# moaC Cyclic pyranopterin monophosphate synthase, Staphylococcus aureus [Q2FVX9]

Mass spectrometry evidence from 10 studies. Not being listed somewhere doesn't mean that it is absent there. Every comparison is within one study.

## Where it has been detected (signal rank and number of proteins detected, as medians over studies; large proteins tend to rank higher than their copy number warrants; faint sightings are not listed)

cultured cells — #890 of 1600 (8 studies, middle half 760 to 970)

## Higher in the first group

stp deletion vs wild type — Staphylococcus aureus cultures exposed to acidic DMEM — 1.8x (n=4)
500 µM 2,2-dipyridyl (6 h) vs untreated — Staphylococcus aureus USA300 LAC wild-type cells grown in TSB — 1.6x (n=3)
6 h vs 3 h of growth — secreted proteins from Staphylococcus aureus USA300 LAC cultures grown in TSB — 1.7x (n=4)

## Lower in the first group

A549 cell infection environment vs TSB medium — ciprofloxacin-sensitive Staphylococcus aureus (strain NCTC 8325 background) — 1.6x (n=3)
6 µM L15 (5 h) vs DMSO — Staphylococcus aureus USA300 Lac (JE2) cells — 2.7x (n=4)